VPS4B Vacuolar protein sorting 4 homolog B, Chlorocebus sabaeus

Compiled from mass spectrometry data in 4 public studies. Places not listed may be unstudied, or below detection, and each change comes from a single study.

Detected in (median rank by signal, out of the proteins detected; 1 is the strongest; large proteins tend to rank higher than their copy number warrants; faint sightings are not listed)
- COS-7 cells  rank 1300 of 7900 (1 study)
- Vero E6 cells  rank 1200 of 5100 (2 studies, 1100 to 1300)
- Vero E6 cells (Chlorocebus sabaeus with Severe acute respiratory syndrome coronavirus 2)  rank 1100 of 4400 (3 studies, 930 to 2100)